JEQ12_012663 – Motile sperm domain-containing protein 3 in Ovis aries [A0A835ZMZ5]

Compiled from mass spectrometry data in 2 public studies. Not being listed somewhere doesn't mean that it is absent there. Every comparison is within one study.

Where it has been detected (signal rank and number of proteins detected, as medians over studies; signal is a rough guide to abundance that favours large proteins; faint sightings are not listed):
• liver [rank 2700 of 4800 (1 study)]

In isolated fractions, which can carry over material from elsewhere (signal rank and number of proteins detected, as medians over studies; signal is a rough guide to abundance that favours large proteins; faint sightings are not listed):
• amniotic epithelial cells, culture medium [rank 140 of 2400 (1 study)]
• amniotic epithelial cells, microvesicle-depleted culture medium [rank 280 of 2100 (1 study)]